# Clindamycin after recovery from cefoperazone: intestinal bile acids in female mice

Female mice were given cefoperazone for 10 days and allowed six weeks for the gut microbiota to recover. Some then received intraperitoneal clindamycin, a lincosamide active against many anaerobes. Those mice are compared with mice that had the same cefoperazone course and recovery but no clindamycin. The setup mimics the clindamycin challenge used to make mice susceptible to Clostridioides difficile.

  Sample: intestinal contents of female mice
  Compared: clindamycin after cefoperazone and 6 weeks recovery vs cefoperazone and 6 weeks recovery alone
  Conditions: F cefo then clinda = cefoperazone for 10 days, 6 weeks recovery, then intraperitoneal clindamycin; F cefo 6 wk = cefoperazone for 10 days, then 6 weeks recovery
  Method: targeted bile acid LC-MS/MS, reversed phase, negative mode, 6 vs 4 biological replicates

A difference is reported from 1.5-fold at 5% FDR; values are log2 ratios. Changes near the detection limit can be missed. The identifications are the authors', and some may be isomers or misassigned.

Of 26 compounds tested, none was higher and 3 lower in “F cefo then clinda” than in “F cefo 6 wk”.

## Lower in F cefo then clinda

| compound | log2 fold change | replicates agreeing |
| --- | --- | --- |
| Deoxycholic acid | -9.8 | 6/6 |
| Omega-muricholic acid | -8.2 | 6/6 |
| Hyodeoxycholic acid | -6.1 | 6/6 |

Deoxycholic, omega-muricholic and hyodeoxycholic acid decrease; all three are secondary bile acids formed by gut bacteria. The result suggests clindamycin removes the bacteria that had restored this metabolism during recovery.